== Arabidopsis thaliana PP2A5 Serine/threonine-protein phosphatase PP2A-5 catalytic subunit [O04951] ==

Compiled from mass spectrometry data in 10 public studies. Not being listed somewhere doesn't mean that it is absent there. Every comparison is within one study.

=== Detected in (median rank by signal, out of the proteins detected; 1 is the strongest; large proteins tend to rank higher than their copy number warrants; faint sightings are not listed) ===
• root — rank 2500 of 7100 (4 studies, 1600 to 3900)
• seed — rank 2700 of 7800 (1 study)
• dry seed — rank 1800 of 2800 (1 study)
• shoot — rank 3300 of 6100 (2 studies, 2800 to 3800)
• seedling — rank 3800 of 6100 (3 studies, 2900 to 4100)

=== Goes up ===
• Cvi-0 vs Col-0, imbibed seeds, monosomal fraction [seeds of Arabidopsis thaliana accession Cvi-0 vs seeds of Arabidopsis thaliana accession Col-0]: 2.1-fold (n=3)